**RCC2 (Regulator of chromosome condensation 2) in Sus scrofa [F1SUQ8]**

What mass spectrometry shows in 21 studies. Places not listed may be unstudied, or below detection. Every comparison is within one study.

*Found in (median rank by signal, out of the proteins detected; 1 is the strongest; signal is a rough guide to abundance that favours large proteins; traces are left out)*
- caudate nucleus [rank 230 of 5100 (1 study)]
- peripheral blood mononuclear cells [rank 310 of 2800 (1 study)]
- airway leukocytes [rank 350 of 2400 (1 study)]
- granulosa cells [rank 510 of 3700 (2 studies, 210 to 800)]
- endometrium [rank 760 of 5100 (1 study)]
- pancreatic ductal organoids [rank 980 of 8300 (1 study)]
- proximal colon [rank 710 of 3500 (1 study)]
- lung [rank 690 of 2800 (2 studies, 250 to 1100)]
- cecum [rank 880 of 3500 (1 study)]
- anterior pituitary cells [rank 1300 of 6400 (1 study)]
- stomach fundus [rank 810 of 2400 (1 study)]
- distal colon [rank 1100 of 3200 (1 study)]
- lung [rank 1200 of 4200 (2 studies, 750 to 1800)]
- liver [rank 1500 of 5600 (1 study)]
- lung lower lobe [rank 1200 of 3200 (1 study)]
- pancreas [rank 1700 of 6500 (2 studies, 940 to 2500)]
- lung upper lobe [rank 1200 of 2900 (1 study)]
- oocytes [rank 920 of 1700 (1 study)]
- jejunum (Sus scrofa domesticus with Porcine epidemic diarrhea virus) [rank 830 of 1300 (1 study)]
- duodenum [rank 1800 of 3500 (1 study)]
- ileum [rank 1800 of 3300 (1 study)]
- jejunum [rank 1800 of 3500 (1 study)]
- left atrium [rank 3000 of 5200 (1 study)]
- right atrium [rank 3100 of 5200 (1 study)]
- left ventricle [rank 3200 of 5000 (1 study)]
- right ventricle [rank 3200 of 5000 (1 study)]
- cerebral cortex [rank 3100 of 4600 (1 study)]

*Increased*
- longissimus dorsi muscle of small-body Lijiang pigs; 6 months vs 0 months old, small-body Lijiang pigs: 3.1× (n=3)
- skeletal muscle (tibialis cranialis) of 3.5-month-old pigs; Duchenne muscular dystrophy model (DMD exon 52 deletion) vs wild type: 2.8× (n=3)